## Catalase-peroxidase (katG), Acinetobacter baumannii

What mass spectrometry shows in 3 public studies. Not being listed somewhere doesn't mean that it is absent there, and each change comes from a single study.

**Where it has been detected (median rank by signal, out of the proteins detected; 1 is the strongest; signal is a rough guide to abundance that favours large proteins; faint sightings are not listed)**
• cultured cells	#410 of 1800 (3 studies, 340 to 470)

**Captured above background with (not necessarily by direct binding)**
• XP probe pull-down vs DMSO without probe — avidin pull-downs from Acinetobacter baumannii ATCC 19606 cells — 3.4-fold (n=3)
• XPP probe vs DMSO, UV irradiated, cytosol — avidin pull-downs from cytosol of Acinetobacter baumannii ATCC 19606 cells — 2.4-fold (n=4)
• XPP probe vs DMSO, no UV, cytosol — avidin pull-downs from cytosol of Acinetobacter baumannii ATCC 19606 cells — 2.3-fold (n=4)